# ASL, Argininosuccinate lyase in Chlorocebus sabaeus

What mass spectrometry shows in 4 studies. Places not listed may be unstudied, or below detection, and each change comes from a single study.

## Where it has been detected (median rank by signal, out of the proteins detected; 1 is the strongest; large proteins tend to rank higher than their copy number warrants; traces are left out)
Vero E6 cells: no. 520 of 5100 (2 studies, 370 to 670)
Vero E6 cells (Chlorocebus sabaeus with Severe acute respiratory syndrome coronavirus 2): no. 740 of 4400 (3 studies, 690 to 820)
COS-7 cells: no. 1500 of 7900 (1 study)